== OMG Oligodendrocyte-myelin glycoprotein in Homo sapiens [P23515] ==

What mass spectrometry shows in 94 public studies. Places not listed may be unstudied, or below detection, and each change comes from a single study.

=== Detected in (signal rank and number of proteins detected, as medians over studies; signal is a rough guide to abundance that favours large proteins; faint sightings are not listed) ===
motor cortex — rank 180 of 3000 (1 study)
brainstem — rank 210 of 4000 (1 study)
brain parenchyma — rank 81 of 570 (1 study)
CA1 region of hippocampus — rank 290 of 5300 (1 study)
amygdala — rank 180 of 1700 (1 study)
cerebral cortex — rank 340 of 5500 (5 studies, 100 to 800)
perirhinal cortex — rank 330 of 4900 (1 study)
temporal cortex — rank 420 of 4800 (2 studies, 360 to 490)
cerebral arteries — rank 130 of 430 (1 study)
substantia nigra — rank 450 of 4800 (3 studies, 340 to 870)
hippocampus — rank 440 of 4100 (4 studies, 380 to 650)
brain capillary — rank 140 of 390 (1 study)
medulla oblongata — rank 390 of 2900 (1 study)
cerebrospinal fluid — rank 210 of 750 (29 studies, middle half 170 to 280)
white matter — rank 350 of 2000 (6 studies, 100 to 400)
dorsolateral prefrontal cortex — rank 430 of 2800 (1 study)
entorhinal cortex — rank 580 of 4800 (1 study)
vitreous humor — rank 260 of 640 (3 studies, 140 to 290)
occipital cortex — rank 640 of 3800 (1 study)
frontal cortex — rank 620 of 3500 (6 studies, 150 to 850)
brain — rank 700 of 4500 (4 studies, 100 to 850)
premotor cortex — rank 680 of 3700 (1 study)
prefrontal cortex — rank 470 of 1600 (3 studies, 300 to 1700)
meninges — rank 600 of 2400 (1 study)
sensorimotor cortex — rank 780 of 3200 (1 study)
parietal cortex — rank 900 of 3700 (1 study)
aqueous humor — rank 460 of 940 (4 studies, 350 to 720)
olfactory bulb — rank 840 of 3000 (2 studies, 490 to 1200)
middle temporal gyrus — rank 880 of 3200 (1 study)
cerebellar cortex — rank 610 of 1500 (1 study)
high-grade glioma — rank 1100 of 4600 (1 study)
dentate gyrus — rank 1200 of 4900 (1 study)
cerebellum — rank 1100 of 3700 (5 studies, 690 to 1700)
temporal lobe — rank 1200 of 3800 (1 study)
hippocampal graft (Homo sapiens with Mus musculus) — rank 2400 of 7600 (1 study)
glioblastoma tumor — rank 1800 of 3100 (1 study)
glioblastoma — rank 2900 of 6400 (3 studies, 330 to 4300)

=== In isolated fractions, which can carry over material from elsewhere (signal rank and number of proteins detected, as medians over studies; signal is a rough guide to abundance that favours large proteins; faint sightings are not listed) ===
frontal cortex, aggregate-depleted supernatant — rank 140 of 1500 (1 study)
hippocampus, RIPA buffer extract — rank 260 of 4200 (1 study)
cerebrospinal fluid, depleted of abundant proteins — rank 160 of 750 (3 studies, 120 to 180)
Brodmann area 39 cortex, sarkosyl-insoluble fraction — rank 210 of 1200 (1 study)
hippocampus, lysis buffer extract — rank 430 of 4300 (1 study)
cerebral cortex, synaptosomes — rank 190 of 840 (1 study)
white matter, extracellular vesicles — rank 400 of 3500 (1 study)
cerebrospinal fluid, bead-enriched fraction — rank 240 of 880 (1 study)
middle frontal gyrus, membranes — rank 330 of 1700 (1 study)
spinal cord, synaptoneurosomes — rank 650 of 5500 (1 study)
cerebrospinal fluid, extracellular vesicles — rank 320 of 1300 (1 study)
angular gyrus, Sarkosyl-soluble fraction — rank 600 of 4000 (1 study)
brain, extracellular matrix — rank 340 of 1200 (1 study)
cerebral cortex, synaptoneurosomes — rank 770 of 5400 (1 study)
retina, RIPA buffer extract — rank 770 of 4600 (1 study)
angular gyrus, sarkosyl-insoluble fraction — rank 1100 of 7500 (1 study)
cerebral cortex, microvessels — rank 1400 of 6100 (1 study)

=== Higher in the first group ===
Alzheimer's disease (Braak 4-6) vs non-demented controls (Braak 0-3) [frontal cortex tissue homogenates from human donors]: 1.7× (n=30)

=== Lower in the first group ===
development group (neonates and infants) vs children and adults [brain microvessels isolated from post-mortem human cortex]: 2.7× (n=10)
MS chronic inactive lesion vs control white matter [laser-microdissected formalin-fixed post-mortem human brain tissue]: 40× (n=3)
MS chronic inactive lesion vs MS periplaque white matter [laser-microdissected formalin-fixed post-mortem human brain tissue]: 15× (n=3)

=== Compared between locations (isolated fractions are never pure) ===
density fraction 4 (endo-lysosomal-enriched EVs) vs fraction 1 (plasma membrane-enriched EVs) [extracellular vesicles isolated by density gradient from postmortem brain tissue of individuals with Alzheimer's disease]: 1.9× lower (n=8)
density fraction 7 (mitochondria-enriched EVs) vs fraction 4 (endo-lysosomal-enriched EVs) [extracellular vesicles isolated by density gradient from postmortem brain tissue of individuals with Alzheimer's disease]: 1.6× lower (n=8)
density fraction 8 vs fraction 1 [extracellular vesicles isolated by density gradient from postmortem brain tissue of individuals with Alzheimer's disease]: 2.9× lower (n=5)
isolated cerebral vessels vs bulk cortical tissue [cortical brain tissue of healthy adult humans]: 10× lower (n=4)
white matter vs cortex in control brain [laser-microdissected formalin-fixed post-mortem human brain tissue]: 4.4× higher (n=3)